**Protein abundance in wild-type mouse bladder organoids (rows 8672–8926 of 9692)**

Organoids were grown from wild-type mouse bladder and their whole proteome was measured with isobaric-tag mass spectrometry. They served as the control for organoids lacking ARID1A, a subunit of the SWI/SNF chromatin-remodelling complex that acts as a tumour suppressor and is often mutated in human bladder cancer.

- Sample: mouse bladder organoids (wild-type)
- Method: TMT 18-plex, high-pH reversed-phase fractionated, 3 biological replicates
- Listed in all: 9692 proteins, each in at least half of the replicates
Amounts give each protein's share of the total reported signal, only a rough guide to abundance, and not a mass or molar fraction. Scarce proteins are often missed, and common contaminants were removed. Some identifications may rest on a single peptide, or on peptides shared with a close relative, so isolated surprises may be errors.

Rank	Gene	Amount (ppm)
8672	Pgap4	1.4
8673	Ppdpf	1.4
8674	Phc1	1.4
8675	Rassf10	1.4
8676	Slc39a11	1.4
8677	Irak2	1.4
8678	Tbc1d16	1.3
8679	Ccdc125	1.3
8680	Bhmt	1.3
8681	BC004004	1.3
8682	Xrcc2	1.3
8683	Zbtb2	1.3
8684	Trpt1	1.3
8685	Fgfbp1	1.3
8686	Lrrcc1	1.3
8687	Esyt3	1.3
8688	Glyctk	1.3
8689	Ceacam1	1.3
8690	Eml6	1.3
8691	Fbxo21	1.3
8692	Tsacc	1.3
8693	Q8K2W9	1.3
8694	Dmxl2	1.3
8695	Inip	1.3
8696	Arg2	1.3
8697	Hyal1	1.3
8698	Pcsk7	1.3
8699	Wrn	1.3
8700	Cbarp	1.3
8701	Cenpx	1.3
8702	Map1a	1.3
8703	Zfp934	1.3
8704	Adcy6	1.3
8705	Nup210	1.3
8706	Ebag9	1.3
8707	Klf10	1.3
8708	Zcchc14	1.3
8709	Fbxl4	1.3
8710	Scd1	1.3
8711	Il4r	1.3
8712	Mat1a	1.3
8713	Rnf128	1.3
8714	Siva1	1.3
8715	Srebf1	1.3
8716	Dpysl5	1.3
8717	Ccdc81	1.3
8718	Znf639	1.3
8719	Frem1	1.3
8720	Mrnip	1.3
8721	Mblac1	1.3
8722	Pcnx4	1.3
8723	Nt5m	1.3
8724	Sptbn5	1.3
8725	Trps1	1.3
8726	Ifngr2	1.3
8727	Pard6a	1.3
8728	Adam15	1.3
8729	Pla2g4e	1.3
8730	Bicc1	1.3
8731	Atg16l2	1.3
8732	Kirrel3	1.3
8733	Sec61g	1.3
8734	Tnfrsf18	1.3
8735	Cacnb1	1.3
8736	Gm14137	1.2
8737	Mppe1	1.2
8738	Lhfpl4	1.2
8739	Zfp90	1.2
8740	Elk3	1.2
8741	Kif7	1.2
8742	Slc6a1	1.2
8743	Zfp180	1.2
8744	Btg1	1.2
8745	Ppp4r4	1.2
8746	Chst13	1.2
8747	Arhgap22	1.2
8748	Zfp395	1.2
8749	Cep128	1.2
8750	Siah1a	1.2
8751	Atp5a1	1.2
8752	A630089N07Rik	1.2
8753	Ccdc71l	1.2
8754	Arhgef3	1.2
8755	Irf5	1.2
8756	Adam29	1.2
8757	Ero1b	1.2
8758	Foxm1	1.2
8759	Tcf7l2	1.2
8760	Prickle3	1.2
8761	Lrig2	1.2
8762	Muc16	1.2
8763	Itgb2	1.2
8764	Exph5	1.2
8765	Ipp	1.2
8766	Ntaq1	1.2
8767	Nrp1	1.2
8768	Fam83c	1.2
8769	Galnt18	1.2
8770	Sp8	1.2
8771	Birc3	1.2
8772	Hpgds	1.2
8773	Oxld1	1.2
8774	Tmigd1	1.2
8775	Ctnnbip1	1.2
8776	Csgalnact2	1.2
8777	Alg14	1.2
8778	Spata2	1.2
8779	Prr5l	1.2
8780	Dtl	1.2
8781	Tas2r4	1.2
8782	Ldaf1	1.2
8783	Stxbp6	1.2
8784	Tspoap1	1.2
8785	Akap17b	1.2
8786	Zfp94	1.2
8787	MNCb-2990	1.2
8788	Susd2	1.2
8789	Fem1c	1.2
8790	Zfand2a	1.2
8791	Fras1	1.2
8792	Gpr68	1.2
8793	Lmbr1	1.2
8794	Art4	1.2
8795	Arhgap39	1.2
8796	Zfp451	1.2
8797	Cdkn2d	1.2
8798	Cgrrf1	1.2
8799	Satb2	1.2
8800	Ankrd40	1.2
8801	Zfp472	1.2
8802	Slc49a4	1.2
8803	Traip	1.2
8804	Alkbh7	1.2
8805	Adprm	1.2
8806	Nuak2	1.1
8807	Shfl	1.1
8808	Tmem17	1.1
8809	Il1a	1.1
8810	Zfp467	1.1
8811	Map3k19	1.1
8812	Mill1	1.1
8813	Cacna2d1	1.1
8814	Slc25a28	1.1
8815	Zfp9	1.1
8816	Fam107a	1.1
8817	Usp42	1.1
8818	Ninj1	1.1
8819	7530416G11Rik	1.1
8820	Hinfp	1.1
8821	Atp13a2	1.1
8822	Zfp618	1.1
8823	Rbm4b	1.1
8824	Creg1	1.1
8825	Slc35b1	1.1
8826	Meis2	1.1
8827	Brwd1	1.1
8828	Zbtb48	1.1
8829	Ints6l	1.1
8830	Bdp1	1.1
8831	Rtel1	1.1
8832	Vsig8	1.1
8833	Cops9	1.1
8834	Pcdh18	1.1
8835	Slc28a3	1.1
8836	Slc25a19	1.1
8837	Mak16	1.1
8838	Tm4sf1	1.1
8839	Atp7b	1.1
8840	Atg9b	1.1
8841	Map3k9	1.1
8842	Atp10b	1.1
8843	Mllt6	1.1
8844	Gba2	1.1
8845	Napepld	1.1
8846	Per2	1.1
8847	Il17re	1.1
8848	Arhgef39	1.1
8849	Smpdl3a	1.1
8850	Rassf3	1.1
8851	Stfa1	1.1
8852	Cadps	1.1
8853	Tpk1	1.1
8854	Ulbp1	1.1
8855	Rbmx	1.1
8856	Smim22	1.1
8857	Nexn	1.1
8858	Zfp280b	1.1
8859	1700025G04Rik	1.1
8860	Col6a5	1.1
8861	Zfp64	1.1
8862	Zfp715	1.1
8863	Angptl2	1.1
8864	Smim7	1.1
8865	Itpripl2	1.1
8866	Robo3	1.1
8867	Klhl24	1.1
8868	Adam28	1.1
8869	Hk3	1.1
8870	Tex9	1.1
8871	Cd55	1.1
8872	Slc2a9	1.1
8873	Itgb1bp1	1.1
8874	Gm10778	1.1
8875	Cenpq	1.1
8876	Dnajc28	1.1
8877	Cep19	1.1
8878	Ildr2	1.1
8879	Gap43	1.1
8880	Rgl3	1.1
8881	Crem	1
8882	Zbtb24	1
8883	Irf9	1
8884	Katnal1	1
8885	Dipk1b	1
8886	Svip	1
8887	Pag1	1
8888	Npas2	1
8889	Jph1	1
8890	Dennd3	1
8891	Spred2	1
8892	Mcm8	1
8893	Smim8	1
8894	Aldh1b1	1
8895	Ppbp	1
8896	Akr1c12	1
8897	D030056L22Rik	1
8898	Marveld3	1
8899	Gm8251	1
8900	Donson	1
8901	Mis12	1
8902	Il17ra	1
8903	Glcci1	1
8904	Sult4a1	1
8905	Sirt3	1
8906	Vnn1	1
8907	Clk2	1
8908	Psenen	1
8909	Six1	1
8910	Cdca4	1
8911	Megf8	1
8912	Cldn1	1
8913	Tnip2	1
8914	Grin2a	1
8915	4930563M21Rik	1
8916	Pex12	1
8917	Syngr1	1
8918	Adss1	1
8919	Rfxank	1
8920	Kcnk1	0.99
8921	Cep70	0.99
8922	Ccn1	0.99
8923	Ppm1e	0.99
8924	Rhpn2	0.99
8925	Mtus2	0.99
8926	Tent4a	0.99